**LOC_Os03g14690 (V-type proton ATPase subunit a), Oryza sativa**

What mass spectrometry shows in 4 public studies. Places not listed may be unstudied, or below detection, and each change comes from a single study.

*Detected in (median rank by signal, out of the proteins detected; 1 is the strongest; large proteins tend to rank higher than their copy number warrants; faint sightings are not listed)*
- anther: #330 of 1700 (1 study)
- shoot (Oryza sativa with Rhizoctonia solani): #1400 of 4300 (1 study)
- shoot: #1400 of 4300 (1 study)
- leaf: #1500 of 4500 (2 studies, 1400 to 1600)
- leaf (Oryza sativa with Magnaporthe oryzae): #1500 of 2300 (1 study)

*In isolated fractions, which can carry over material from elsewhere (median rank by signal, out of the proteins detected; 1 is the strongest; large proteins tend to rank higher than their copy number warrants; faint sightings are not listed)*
- shoot, extracellular vesicles (Oryza sativa with Rhizoctonia solani): #710 of 3300 (1 study)
- shoot, extracellular vesicles: #780 of 3900 (1 study)